== Glycine max GLYMA_17G061300 glucose-6-phosphate 1-epimerase ==

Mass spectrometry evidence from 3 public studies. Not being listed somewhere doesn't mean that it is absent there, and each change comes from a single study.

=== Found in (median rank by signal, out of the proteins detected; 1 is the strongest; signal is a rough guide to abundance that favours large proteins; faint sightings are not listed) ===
  leaf — rank 1700 of 7200 (1 study)
  leaf (Glycine max with Tetranychus urticae) — rank 590 of 840 (1 study)
  miso (microbial community with Glycine max) — rank 790 of 1200 (1 study)